LPE O-22:1

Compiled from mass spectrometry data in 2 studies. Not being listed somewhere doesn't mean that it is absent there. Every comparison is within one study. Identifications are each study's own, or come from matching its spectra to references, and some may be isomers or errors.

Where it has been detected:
  A549 cells (Homo sapiens) [1 study]
  A549 cells (Homo sapiens with Rickettsia parkeri) [1 study]
  feces (Mus musculus) [1 study]